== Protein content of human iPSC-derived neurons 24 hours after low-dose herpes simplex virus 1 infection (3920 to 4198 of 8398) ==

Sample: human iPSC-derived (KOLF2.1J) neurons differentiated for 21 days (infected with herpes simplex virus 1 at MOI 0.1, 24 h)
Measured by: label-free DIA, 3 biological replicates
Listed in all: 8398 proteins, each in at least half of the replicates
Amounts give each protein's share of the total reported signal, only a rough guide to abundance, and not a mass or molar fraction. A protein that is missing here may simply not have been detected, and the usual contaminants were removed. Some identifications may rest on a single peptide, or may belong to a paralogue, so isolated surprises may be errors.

Rank,Gene name,Protein id,Protein name,Matched species,Abundance (ppm),Seen in
3920,ITGA3,P26006,Integrin alpha-3,Homo sapiens,19,3/3
3921,SRBD1,Q8N5C6,S1 RNA-binding domain-containing protein 1,Homo sapiens,19,3/3
3922,LIMA1,Q9UHB6,LIM domain and actin-binding protein 1,Homo sapiens,19,3/3
3923,PRSS12,P56730,Neurotrypsin,Homo sapiens,19,3/3
3924,MT-CYB,P00156,Cytochrome b,Homo sapiens,19,3/3
3925,GM2A,P17900,Ganglioside GM2 activator,Homo sapiens,19,3/3
3926,AKT3,Q9Y243,RAC-gamma serine/threonine-protein kinase,Homo sapiens,19,3/3
3927,MKRN2,Q9H000,E3 ubiquitin-protein ligase makorin-2,Homo sapiens,19,3/3
3928,UL46,P08314,Tegument protein UL46,Human herpesvirus 1,19,3/3
3929,DNAAF5,Q86Y56,Dynein axonemal assembly factor 5,Homo sapiens,19,3/3
3930,EXOSC9,Q06265,Exosome complex component RRP45,Homo sapiens,19,3/3
3931,DDRGK1,Q96HY6,DDRGK domain-containing protein 1,Homo sapiens,19,3/3
3932,USP8,P40818,Ubiquitin carboxyl-terminal hydrolase 8,Homo sapiens,19,3/3
3933,METTL17,Q9H7H0,"Ribosome assembly protein METTL17, mitochondrial",Homo sapiens,19,3/3
3934,COCH,O43405,Cochlin,Homo sapiens,19,3/3
3935,CNOT9,Q92600,CCR4-NOT transcription complex subunit 9,Homo sapiens,19,3/3
3936,PGBD5,Q8N414,PiggyBac transposable element-derived protein 5,Homo sapiens,19,3/3
3937,BSN,Q9UPA5,Protein bassoon,Homo sapiens,19,3/3
3938,PCDHB5,Q9Y5E4,Protocadherin beta-5,Homo sapiens,19,3/3
3939,POLDIP3,Q9BY77,Polymerase delta-interacting protein 3,Homo sapiens,19,3/3
3940,TMEM120A,Q9BXJ8,Transmembrane protein 120A,Homo sapiens,19,3/3
3941,ACBD6,Q9BR61,Acyl-CoA-binding domain-containing protein 6,Homo sapiens,19,3/3
3942,ATAD2B,Q9ULI0,ATPase family AAA domain-containing protein 2B,Homo sapiens,19,3/3
3943,MRPS21,P82921,Small ribosomal subunit protein bS21m,Homo sapiens,19,3/3
3944,ZFYVE19,Q96K21,Abscission/NoCut checkpoint regulator,Homo sapiens,19,3/3
3945,CREG1,O75629,Protein CREG1,Homo sapiens,19,3/3
3946,SMG9,Q9H0W8,Nonsense-mediated mRNA decay factor SMG9,Homo sapiens,19,3/3
3947,LMF2,Q9BU23,Lipase maturation factor 2,Homo sapiens,19,3/3
3948,PCLO,Q9Y6V0,Protein piccolo,Homo sapiens,19,3/3
3949,CNOT7,Q9UIV1,CCR4-NOT transcription complex subunit 7,Homo sapiens,19,3/3
3950,KGD4,P82909,Alpha-ketoglutarate dehydrogenase component 4,Homo sapiens,19,3/3
3951,LARP4B,Q92615,La-related protein 4B,Homo sapiens,19,3/3
3952,CCNK,O75909,Cyclin-K,Homo sapiens,19,3/3
3953,ANAPC1,Q9H1A4,Anaphase-promoting complex subunit 1,Homo sapiens,19,3/3
3954,SCAPER,Q9BY12,S phase cyclin A-associated protein in the endoplasmic reticulum,Homo sapiens,19,3/3
3955,TRAPPC12,Q8WVT3,Trafficking protein particle complex subunit 12,Homo sapiens,19,3/3
3956,METTL16,Q86W50,RNA N(6)-adenosine-methyltransferase METTL16,Homo sapiens,19,3/3
3957,UQCC2,Q9BRT2,Ubiquinol-cytochrome c reductase complex assembly factor 2,Homo sapiens,19,3/3
3958,LRCH2,Q5VUJ6,Leucine-rich repeat and calponin homology domain-containing protein 2,Homo sapiens,19,3/3
3959,DNER,Q8NFT8,Delta and Notch-like epidermal growth factor-related receptor,Homo sapiens,19,3/3
3960,KPNA7,A9QM74,Importin subunit alpha-8,Homo sapiens,19,2/3
3961,LRFN1,Q9P244,Leucine-rich repeat and fibronectin type III domain-containing protein 1,Homo sapiens,19,3/3
3962,NOC4L,Q9BVI4,Nucleolar complex protein 4 homolog,Homo sapiens,19,3/3
3963,CDK5RAP3,Q96JB5,CDK5 regulatory subunit-associated protein 3,Homo sapiens,19,3/3
3964,CTTNBP2NL,Q9P2B4,CTTNBP2 N-terminal-like protein,Homo sapiens,19,3/3
3965,WDR54,Q9H977,WD repeat-containing protein 54,Homo sapiens,19,3/3
3966,EIPR1,Q53HC9,EARP and GARP complex-interacting protein 1,Homo sapiens,19,3/3
3967,POLR1A,O95602,DNA-directed RNA polymerase I subunit RPA1,Homo sapiens,19,3/3
3968,RNF123,Q5XPI4,E3 ubiquitin-protein ligase RNF123,Homo sapiens,19,3/3
3969,BCAP29,Q9UHQ4,B-cell receptor-associated protein 29,Homo sapiens,19,3/3
3970,ALKBH4,Q9NXW9,Alpha-ketoglutarate-dependent dioxygenase alkB homolog 4,Homo sapiens,19,3/3
3971,PTPRO,Q16827,Receptor-type tyrosine-protein phosphatase O,Homo sapiens,19,3/3
3972,STAT5B,P51692,Signal transducer and activator of transcription 5B,Homo sapiens,19,3/3
3973,POLG,P54098,DNA polymerase subunit gamma-1,Homo sapiens,19,3/3
3974,WDR45,Q9Y484,WD repeat domain phosphoinositide-interacting protein 4,Homo sapiens,19,3/3
3975,ARHGAP39,Q9C0H5,Rho GTPase-activating protein 39,Homo sapiens,19,3/3
3976,GTF2E1,P29083,General transcription factor IIE subunit 1,Homo sapiens,19,3/3
3977,KDELR2,P33947,ER lumen protein-retaining receptor 2,Homo sapiens,19,3/3
3978,MAGI2,Q86UL8,"Membrane-associated guanylate kinase, WW and PDZ domain-containing protein 2",Homo sapiens,19,3/3
3979,DPF3,Q92784,Zinc finger protein DPF3,Homo sapiens,19,3/3
3980,RAPGEF2,Q9Y4G8,Rap guanine nucleotide exchange factor 2,Homo sapiens,19,3/3
3981,CPLX1,O14810,Complexin-1,Homo sapiens,19,3/3
3982,ATG9A,Q7Z3C6,Autophagy-related protein 9A,Homo sapiens,19,3/3
3983,DPP9,Q86TI2,Dipeptidyl peptidase 9,Homo sapiens,19,3/3
3984,FER/FES,P16591,Tyrosine-protein kinase Fer,Homo sapiens,19,3/3
3985,NUP50,Q9UKX7,Nuclear pore complex protein Nup50,Homo sapiens,19,3/3
3986,GNG3,P63215,Guanine nucleotide-binding protein G(I)/G(S)/G(O) subunit gamma-3,Homo sapiens,19,3/3
3987,FHIT,P49789,Bis(5'-adenosyl)-triphosphatase,Homo sapiens,19,3/3
3988,MAEA,Q7L5Y9,E3 ubiquitin-protein transferase MAEA,Homo sapiens,19,3/3
3989,ZNF316,A6NFI3,Zinc finger protein 316,Homo sapiens,19,3/3
3990,DCAF13,Q9NV06,DDB1- and CUL4-associated factor 13,Homo sapiens,19,3/3
3991,INTS13,Q9NVM9,Integrator complex subunit 13,Homo sapiens,19,3/3
3992,GREB1,Q4ZG55,Protein GREB1,Homo sapiens,19,3/3
3993,ERGIC2,Q96RQ1,Endoplasmic reticulum-Golgi intermediate compartment protein 2,Homo sapiens,19,3/3
3994,BRCC3,P46736,Lys-63-specific deubiquitinase BRCC36,Homo sapiens,19,3/3
3995,ARL6,Q9H0F7,ADP-ribosylation factor-like protein 6,Homo sapiens,19,3/3
3996,SEPTIN4,O43236,Septin-4,Homo sapiens,19,3/3
3997,NHEJ1,Q9H9Q4,Non-homologous end-joining factor 1,Homo sapiens,19,3/3
3998,ALG11,Q2TAA5,"GDP-Man:Man(3)GlcNAc(2)-PP-Dol alpha-1,2-mannosyltransferase",Homo sapiens,19,3/3
3999,RFC2,P35250,Replication factor C subunit 2,Homo sapiens,19,3/3
4000,GAN,Q9H2C0,Gigaxonin,Homo sapiens,19,3/3
4001,PTRHD1,Q6GMV3,Putative peptidyl-tRNA hydrolase PTRHD1,Homo sapiens,19,3/3
4002,EDF1,O60869,Endothelial differentiation-related factor 1,Homo sapiens,19,3/3
4003,USP35,Q9P2H5,Ubiquitin carboxyl-terminal hydrolase 35,Homo sapiens,19,3/3
4004,SLC52A2/SLC52A1,Q9HAB3,"Solute carrier family 52, riboflavin transporter, member 2",Homo sapiens,19,3/3
4005,PEX14,O75381,Peroxisomal membrane protein PEX14,Homo sapiens,19,3/3
4006,US11,P04487,Accessory factor US11,Human herpesvirus 1,19,3/3
4007,XKR4,Q5GH76,XK-related protein 4,Homo sapiens,19,3/3
4008,NCAN,O14594,Neurocan core protein,Homo sapiens,19,3/3
4009,TAMM41,Q96BW9,"Phosphatidate cytidylyltransferase, mitochondrial",Homo sapiens,19,3/3
4010,CDKN2AIP,Q9NXV6,CDKN2A-interacting protein,Homo sapiens,18,3/3
4011,PRKAB2/PRKAB1,O43741,5'-AMP-activated protein kinase subunit beta-2,Homo sapiens,18,3/3
4012,SLC25A15,Q9Y619,Mitochondrial ornithine transporter 1,Homo sapiens,18,3/3
4013,PANK3/PANK2,Q9H999,Pantothenate kinase 3,Homo sapiens,18,3/3
4014,NEK9,Q8TD19,Serine/threonine-protein kinase Nek9,Homo sapiens,18,3/3
4015,ARFGAP3,Q9NP61,ADP-ribosylation factor GTPase-activating protein 3,Homo sapiens,18,3/3
4016,NELFA,Q9H3P2,Negative elongation factor A,Homo sapiens,18,3/3
4017,COIL,P38432,Coilin,Homo sapiens,18,3/3
4018,TARBP2,Q15633,RISC-loading complex subunit TARBP2,Homo sapiens,18,3/3
4019,AP4E1,Q9UPM8,AP-4 complex subunit epsilon-1,Homo sapiens,18,3/3
4020,MIOS,Q9NXC5,GATOR2 complex protein MIOS,Homo sapiens,18,3/3
4021,ASH2L,Q9UBL3,Set1/Ash2 histone methyltransferase complex subunit ASH2,Homo sapiens,18,3/3
4022,IMP4,Q96G21,U3 small nucleolar ribonucleoprotein protein IMP4,Homo sapiens,18,3/3
4023,LRCH1,Q9Y2L9,Leucine-rich repeat and calponin homology domain-containing protein 1,Homo sapiens,18,3/3
4024,HLCS,P50747,Biotin--protein ligase,Homo sapiens,18,3/3
4025,OSBP2,Q969R2,Oxysterol-binding protein 2,Homo sapiens,18,3/3
4026,RGMB,Q6NW40,Repulsive guidance molecule B,Homo sapiens,18,3/3
4027,GPAT4,Q86UL3,Glycerol-3-phosphate acyltransferase 4,Homo sapiens,18,3/3
4028,BIRC6,Q9NR09,Dual E2 ubiquitin-conjugating enzyme/E3 ubiquitin-protein ligase BIRC6,Homo sapiens,18,3/3
4029,JPT2,Q9H910,Jupiter microtubule associated homolog 2,Homo sapiens,18,3/3
4030,EXOSC3,Q9NQT5,Exosome complex component RRP40,Homo sapiens,18,3/3
4031,MBOAT2,Q6ZWT7,Membrane-bound glycerophospholipid O-acyltransferase 2,Homo sapiens,18,3/3
4032,SAAL1,Q96ER3,Protein SAAL1,Homo sapiens,18,3/3
4033,TMEM160,Q9NX00,Transmembrane protein 160,Homo sapiens,18,3/3
4034,CYP2S1,Q96SQ9,Cytochrome P450 2S1,Homo sapiens,18,3/3
4035,PTPN5,P54829,Tyrosine-protein phosphatase non-receptor type 5,Homo sapiens,18,3/3
4036,BCAS3,Q9H6U6,BCAS3 microtubule associated cell migration factor,Homo sapiens,18,3/3
4037,SV2C,Q496J9,Synaptic vesicle glycoprotein 2C,Homo sapiens,18,3/3
4038,MCMBP,Q9BTE3,Mini-chromosome maintenance complex-binding protein,Homo sapiens,18,3/3
4039,ASL,P04424,Argininosuccinate lyase,Homo sapiens,18,3/3
4040,SLC25A51,Q9H1U9,Mitochondrial nicotinamide adenine dinucleotide transporter SLC25A51,Homo sapiens,18,3/3
4041,PGAP4,Q9BRR3,GPI-N-acetylgalactosamine transferase PGAP4,Homo sapiens,18,3/3
4042,CDC123,O75794,Translation initiation factor eIF2 assembly protein,Homo sapiens,18,3/3
4043,TUT7,Q5VYS8,Terminal uridylyltransferase 7,Homo sapiens,18,3/3
4044,RPL29,P47914,Large ribosomal subunit protein eL29,Homo sapiens,18,3/3
4045,NTF3,P20783,Neurotrophin-3,Homo sapiens,18,3/3
4046,LARP7,Q4G0J3,La-related protein 7,Homo sapiens,18,3/3
4047,STAT3,P40763,Signal transducer and activator of transcription 3,Homo sapiens,18,3/3
4048,SSH2,Q76I76,Protein phosphatase Slingshot homolog 2,Homo sapiens,18,3/3
4049,NTHL1,P78549,Endonuclease III-like protein 1,Homo sapiens,18,3/3
4050,GRAMD1A,Q96CP6,Protein Aster-A,Homo sapiens,18,3/3
4051,ZDHHC17,Q8IUH5,Palmitoyltransferase ZDHHC17,Homo sapiens,18,3/3
4052,STAMBP,O95630,STAM-binding protein,Homo sapiens,18,3/3
4053,NOB1,Q9ULX3,RNA-binding protein NOB1,Homo sapiens,18,3/3
4054,SPTLC2,O15270,Serine palmitoyltransferase 2,Homo sapiens,18,3/3
4055,DCP2,Q8IU60,m7GpppN-mRNA hydrolase,Homo sapiens,18,3/3
4056,ZNF768,Q9H5H4,Zinc finger protein 768,Homo sapiens,18,3/3
4057,NPC1,O15118,NPC intracellular cholesterol transporter 1,Homo sapiens,18,3/3
4058,AS3MT,Q9HBK9,Arsenite methyltransferase,Homo sapiens,18,3/3
4059,PTK7,Q13308,Inactive tyrosine-protein kinase 7,Homo sapiens,18,3/3
4060,ANAPC2,Q9UJX6,Anaphase-promoting complex subunit 2,Homo sapiens,18,3/3
4061,BNIP1,Q12981,Vesicle transport protein SEC20,Homo sapiens,18,3/3
4062,ADGRL1,O94910,Adhesion G protein-coupled receptor L1,Homo sapiens,18,3/3
4063,RB1CC1,Q8TDY2,RB1-inducible coiled-coil protein 1,Homo sapiens,18,3/3
4064,AKAP17A,Q02040,A-kinase anchor protein 17A,Homo sapiens,18,3/3
4065,CRADD,P78560,Death domain-containing protein CRADD,Homo sapiens,18,3/3
4066,YIF1A,O95070,Protein YIF1A,Homo sapiens,18,3/3
4067,MON1B,Q7L1V2,Vacuolar fusion protein MON1 homolog B,Homo sapiens,18,3/3
4068,FBXO21,O94952,F-box only protein 21,Homo sapiens,18,3/3
4069,PTPRD,P23468,Receptor-type tyrosine-protein phosphatase delta,Homo sapiens,18,3/3
4070,MYD88,Q99836,Myeloid differentiation primary response protein MyD88,Homo sapiens,18,3/3
4071,STAM,Q92783,Signal transducing adapter molecule 1,Homo sapiens,18,3/3
4072,HEATR3,Q7Z4Q2,HEAT repeat-containing protein 3,Homo sapiens,18,3/3
4073,SLC35F1,Q5T1Q4,Solute carrier family 35 member F1,Homo sapiens,18,3/3
4074,TSPAN31/TSPAN13,Q12999,Tetraspanin-31,Homo sapiens,18,3/3
4075,UHRF2,Q96PU4,E3 ubiquitin-protein ligase UHRF2,Homo sapiens,18,3/3
4076,COL6A1,P12109,Collagen alpha-1(VI) chain,Homo sapiens,18,3/3
4077,NIPSNAP3B/NIPSNAP3A,Q9BS92,Protein NipSnap homolog 3B,Homo sapiens,18,3/3
4078,DNPEP,Q9ULA0,Aspartyl aminopeptidase,Homo sapiens,18,3/3
4079,WASH6P/WASH4P/WASH2P/…,Q9NQA3,WAS protein family homolog 6,Homo sapiens,18,3/3
4080,FUNDC1,Q8IVP5,FUN14 domain-containing protein 1,Homo sapiens,18,3/3
4081,MED23,Q9ULK4,Mediator of RNA polymerase II transcription subunit 23,Homo sapiens,18,3/3
4082,TRAPPC10,P48553,Trafficking protein particle complex subunit 10,Homo sapiens,18,3/3
4083,CPPED1,Q9BRF8,Serine/threonine-protein phosphatase CPPED1,Homo sapiens,18,3/3
4084,PIP4P1,Q86T03,"Type 1 phosphatidylinositol 4,5-bisphosphate 4-phosphatase",Homo sapiens,18,3/3
4085,POLR3F,Q9H1D9,DNA-directed RNA polymerase III subunit RPC6,Homo sapiens,18,3/3
4086,CDC42EP4,Q9H3Q1,Cdc42 effector protein 4,Homo sapiens,18,3/3
4087,BLM,P54132,RecQ-like DNA helicase BLM,Homo sapiens,18,2/3
4088,TRIM26,Q12899,Tripartite motif-containing protein 26,Homo sapiens,18,3/3
4089,COL26A1,Q96A83,Collagen alpha-1(XXVI) chain,Homo sapiens,18,3/3
4090,ZBTB8OS,Q8IWT0,Protein archease,Homo sapiens,18,3/3
4091,DDX49,Q9Y6V7,Probable ATP-dependent RNA helicase DDX49,Homo sapiens,18,3/3
4092,NRF1,Q16656,Nuclear respiratory factor 1,Homo sapiens,18,3/3
4093,ASCC1,Q8N9N2,Activating signal cointegrator 1 complex subunit 1,Homo sapiens,18,3/3
4094,GNPAT,O15228,Dihydroxyacetone phosphate acyltransferase,Homo sapiens,18,3/3
4095,WNK3,Q9BYP7,Serine/threonine-protein kinase WNK3,Homo sapiens,18,3/3
4096,IRF2BPL,Q9H1B7,Probable E3 ubiquitin-protein ligase IRF2BPL,Homo sapiens,18,3/3
4097,RPUSD3,Q6P087,Mitochondrial mRNA pseudouridine synthase RPUSD3,Homo sapiens,18,3/3
4098,QSOX2,Q6ZRP7,Sulfhydryl oxidase 2,Homo sapiens,18,3/3
4099,DLG5,Q8TDM6,Disks large homolog 5,Homo sapiens,18,3/3
4100,POLR1B,Q9H9Y6,DNA-directed RNA polymerase I subunit RPA2,Homo sapiens,18,3/3
4101,CNOT6,Q9ULM6,CCR4-NOT transcription complex subunit 6,Homo sapiens,18,3/3
4102,MAU2,Q9Y6X3,MAU2 chromatid cohesion factor homolog,Homo sapiens,18,3/3
4103,PDCL3,Q9H2J4,Phosducin-like protein 3,Homo sapiens,18,3/3
4104,PAXBP1,Q9Y5B6,PAX3- and PAX7-binding protein 1,Homo sapiens,18,3/3
4105,PIN4,Q9Y237,Peptidyl-prolyl cis-trans isomerase NIMA-interacting 4,Homo sapiens,18,3/3
4106,GCH1,P30793,GTP cyclohydrolase 1,Homo sapiens,18,3/3
4107,TSNAX,Q99598,Translin-associated protein X,Homo sapiens,18,3/3
4108,MICU1,Q9BPX6,"Calcium uptake protein 1, mitochondrial",Homo sapiens,18,3/3
4109,YRDC,Q86U90,Threonylcarbamoyl-AMP synthase,Homo sapiens,18,3/3
4110,TRMT1,Q9NXH9,tRNA (guanine(26)-N(2))-dimethyltransferase,Homo sapiens,18,3/3
4111,CEMIP2,Q9UHN6,Cell surface hyaluronidase CEMIP2,Homo sapiens,18,3/3
4112,TRAPPC8,Q9Y2L5,Trafficking protein particle complex subunit 8,Homo sapiens,18,3/3
4113,EED,O75530,Polycomb protein EED,Homo sapiens,18,3/3
4114,TMEM177,Q53S58,Transmembrane protein 177,Homo sapiens,18,3/3
4115,RIMBP2,O15034,RIMS-binding protein 2,Homo sapiens,18,3/3
4116,TMEM94,Q12767,Transmembrane protein 94,Homo sapiens,18,3/3
4117,TIMM21,Q9BVV7,Mitochondrial import inner membrane translocase subunit Tim21,Homo sapiens,18,3/3
4118,CSRP1,P21291,Cysteine and glycine-rich protein 1,Homo sapiens,18,3/3
4119,GOLGA3,Q08378,Golgin subfamily A member 3,Homo sapiens,18,3/3
4120,PATZ1,Q9HBE1,"POZ-, AT hook-, and zinc finger-containing protein 1",Homo sapiens,18,3/3
4121,OTULINL,Q9NUU6,Inactive ubiquitin thioesterase OTULINL,Homo sapiens,18,3/3
4122,SARDH,Q9UL12,"Sarcosine dehydrogenase, mitochondrial",Homo sapiens,18,3/3
4123,NDUFB8,O95169,"NADH dehydrogenase [ubiquinone] 1 beta subcomplex subunit 8, mitochondrial",Homo sapiens,18,3/3
4124,TMPPE,Q6ZT21,Transmembrane protein with metallophosphoesterase domain,Homo sapiens,18,3/3
4125,SLC66A2,Q8N2U9,Solute carrier family 66 member 2,Homo sapiens,18,3/3
4126,CNR1,P21554,Cannabinoid receptor 1,Homo sapiens,18,3/3
4127,NAGLU,P54802,Alpha-N-acetylglucosaminidase,Homo sapiens,18,3/3
4128,SCAP,Q12770,Sterol regulatory element-binding protein cleavage-activating protein,Homo sapiens,18,3/3
4129,PPP2R1B,P30154,Serine/threonine-protein phosphatase 2A 65 kDa regulatory subunit A beta isoform,Homo sapiens,18,3/3
4130,CLIP1,P30622,CAP-Gly domain-containing linker protein 1,Homo sapiens,18,3/3
4131,MRAS,O14807,Ras-related protein M-Ras,Homo sapiens,18,3/3
4132,ARL5A/ARL5B,Q9Y689,ADP-ribosylation factor-like protein 5A,Homo sapiens,18,3/3
4133,CRTC1,Q6UUV9,CREB-regulated transcription coactivator 1,Homo sapiens,18,3/3
4134,SPNS1,Q9H2V7,Protein spinster homolog 1,Homo sapiens,18,3/3
4135,FAM171B,Q6P995,Protein FAM171B,Homo sapiens,18,3/3
4136,POLG2,Q9UHN1,DNA polymerase subunit gamma-2,Homo sapiens,18,3/3
4137,SORBS1,Q9BX66,Sorbin and SH3 domain-containing protein 1,Homo sapiens,18,3/3
4138,RPRD2,Q5VT52,Regulation of nuclear pre-mRNA domain-containing protein 2,Homo sapiens,18,3/3
4139,SYT17,Q9BSW7,Synaptotagmin-17,Homo sapiens,18,3/3
4140,ORC5,O43913,Origin recognition complex subunit 5,Homo sapiens,18,3/3
4141,TMEM41A,Q96HV5,Transmembrane protein 41A,Homo sapiens,17,3/3
4142,CDK2,P24941,Cyclin-dependent kinase 2,Homo sapiens,17,3/3
4143,POP1,Q99575,Ribonucleases P/MRP protein subunit POP1,Homo sapiens,17,3/3
4144,PLEKHA6,Q9Y2H5,Pleckstrin homology domain-containing family A member 6,Homo sapiens,17,3/3
4145,PGS1,Q32NB8,"CDP-diacylglycerol--glycerol-3-phosphate 3-phosphatidyltransferase, mitochondrial",Homo sapiens,17,3/3
4146,DENND10/DENND10P1,Q8TCE6,DENN domain-containing protein 10,Homo sapiens,17,3/3
4147,CCNYL1,Q8N7R7,Cyclin-Y-like protein 1,Homo sapiens,17,3/3
4148,RPLP2,P05387,Large ribosomal subunit protein P2,Homo sapiens,17,3/3
4149,FRMD4A,Q9P2Q2,FERM domain-containing protein 4A,Homo sapiens,17,3/3
4150,CACNA1B,Q00975,Voltage-dependent N-type calcium channel subunit alpha-1B,Homo sapiens,17,3/3
4151,PPP3R1,P63098,Calcineurin subunit B type 1,Homo sapiens,17,3/3
4152,COMMD3,Q9UBI1,COMM domain-containing protein 3,Homo sapiens,17,3/3
4153,PFDN2,Q9UHV9,Prefoldin subunit 2,Homo sapiens,17,3/3
4154,GRPEL2,Q8TAA5,"GrpE protein homolog 2, mitochondrial",Homo sapiens,17,3/3
4155,LMNA,P02545,Prelamin-A/C,Homo sapiens,17,3/3
4156,NELFE,P18615,Negative elongation factor E,Homo sapiens,17,3/3
4157,MED24,O75448,Mediator of RNA polymerase II transcription subunit 24,Homo sapiens,17,3/3
4158,PFDN6,O15212,Prefoldin subunit 6,Homo sapiens,17,3/3
4159,ARID3A,Q99856,AT-rich interactive domain-containing protein 3A,Homo sapiens,17,3/3
4160,ZC3H11A/ZC3H11B,O75152,Zinc finger CCCH domain-containing protein 11A,Homo sapiens,17,3/3
4161,PDIA5,Q14554,Protein disulfide-isomerase A5,Homo sapiens,17,3/3
4162,PPP1R8,Q12972,Nuclear inhibitor of protein phosphatase 1,Homo sapiens,17,3/3
4163,SLC12A9,Q9BXP2,Solute carrier family 12 member 9,Homo sapiens,17,3/3
4164,KCNA3/KCNA5/KCNA2/…,P22001,Potassium voltage-gated channel subfamily A member 3,Homo sapiens,17,3/3
4165,QRSL1,Q9H0R6,"Glutamyl-tRNA(Gln) amidotransferase subunit A, mitochondrial",Homo sapiens,17,3/3
4166,NUMB,P49757,Protein numb homolog,Homo sapiens,17,3/3
4167,RFC1,P35251,Replication factor C subunit 1,Homo sapiens,17,3/3
4168,PHKB,Q93100,Phosphorylase b kinase regulatory subunit beta,Homo sapiens,17,3/3
4169,SMG1,Q96Q15,Serine/threonine-protein kinase SMG1,Homo sapiens,17,3/3
4170,MAP3K12,Q12852,Mitogen-activated protein kinase kinase kinase 12,Homo sapiens,17,3/3
4171,NKIRAS1,Q9NYS0,NF-kappa-B inhibitor-interacting Ras-like protein 1,Homo sapiens,17,3/3
4172,FNDC3A,Q9Y2H6,Fibronectin type-III domain-containing protein 3A,Homo sapiens,17,3/3
4173,TMEM201,Q5SNT2,Transmembrane protein 201,Homo sapiens,17,3/3
4174,RPP30,P78346,Ribonuclease P protein subunit p30,Homo sapiens,17,3/3
4175,ARHGAP44,Q17R89,Rho GTPase-activating protein 44,Homo sapiens,17,3/3
4176,FKBP7,Q9Y680,Peptidyl-prolyl cis-trans isomerase FKBP7,Homo sapiens,17,3/3
4177,RABGAP1L,Q5R372,Rab GTPase-activating protein 1-like,Homo sapiens,17,3/3
4178,KDELR1,P24390,ER lumen protein-retaining receptor 1,Homo sapiens,17,3/3
4179,SEMA4B,Q9NPR2,Semaphorin-4B,Homo sapiens,17,3/3
4180,NUCB1,Q02818,Nucleobindin-1,Homo sapiens,17,3/3
4181,KIRREL3,Q8IZU9,Kin of IRRE-like protein 3,Homo sapiens,17,3/3
4182,TMUB1,Q9BVT8,Transmembrane and ubiquitin-like domain-containing protein 1,Homo sapiens,17,3/3
4183,TRMT1L,Q7Z2T5,tRNA (guanine(27)-N(2))-dimethyltransferase,Homo sapiens,17,3/3
4184,MRPL33,O75394,Large ribosomal subunit protein bL33m,Homo sapiens,17,3/3
4185,LGALS8,O00214,Galectin-8,Homo sapiens,17,3/3
4186,BPTF,Q12830,Nucleosome-remodeling factor subunit BPTF,Homo sapiens,17,3/3
4187,DOCK6,Q96HP0,Dedicator of cytokinesis protein 6,Homo sapiens,17,3/3
4188,NOL10,Q9BSC4,Nucleolar protein 10,Homo sapiens,17,3/3
4189,MACO1,Q8N5G2,Macoilin,Homo sapiens,17,3/3
4190,LACTB,P83111,"Serine beta-lactamase-like protein LACTB, mitochondrial",Homo sapiens,17,3/3
4191,RRP1,P56182,Ribosomal RNA processing protein 1 homolog A,Homo sapiens,17,3/3
4192,TRAF2,Q12933,TNF receptor-associated factor 2,Homo sapiens,17,3/3
4193,MAPK14,Q16539,Mitogen-activated protein kinase 14,Homo sapiens,17,3/3
4194,TRIM24,O15164,Transcription intermediary factor 1-alpha,Homo sapiens,17,3/3
4195,UL51,P10235,Tegument protein UL51,Human herpesvirus 1,17,3/3
4196,PSME1,Q06323,Proteasome activator complex subunit 1,Homo sapiens,17,3/3
4197,TFIP11,Q9UBB9,Tuftelin-interacting protein 11,Homo sapiens,17,3/3
4198,ARPIN,Q7Z6K5,Arpin,Homo sapiens,17,3/3